Pseudomonas aeruginosa pykA, Pyruvate kinase

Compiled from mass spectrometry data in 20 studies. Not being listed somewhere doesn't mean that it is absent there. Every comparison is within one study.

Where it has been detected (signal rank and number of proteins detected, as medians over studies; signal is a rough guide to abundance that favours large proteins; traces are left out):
* cultured cells (Pseudomonas aeruginosa with Pseudomonas phage WCHPA-P1) | rank 46 of 3400 (1 study)
* cultured cells (Pseudomonas aeruginosa with Pseudomonas phage phiKZ) | rank 140 of 3000 (2 studies, 120 to 160)
* cultured cells | rank 190 of 2700 (14 studies, middle half 160 to 220)
* intracellular in epithelial cells (Pseudomonas aeruginosa with Homo sapiens) | rank 330 of 4200 (1 study)
* pellicle biofilm | rank 1200 of 1800 (1 study)

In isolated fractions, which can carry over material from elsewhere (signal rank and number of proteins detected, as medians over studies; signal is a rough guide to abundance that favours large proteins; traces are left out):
* cultured cells, soluble fraction | rank 220 of 2200 (1 study)
* cultured cells, cell surface | rank 170 of 930 (1 study)
* cultured cells, extracellular vesicles | rank 260 of 1500 (2 studies, 220 to 300)

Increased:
* nutrient-replete growth vs 48 h nitrogen starvation, in Pseudomonas aeruginosa UCBPP-PA14 cells in MOPS minimal medium: 2.4× (n=4)

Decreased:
* carbenicillin (4 h) vs untreated 4 h control, in Pseudomonas aeruginosa clinical isolate LESB58 grown in cation-adjusted Mueller-Hinton broth: 1.7× (n=4)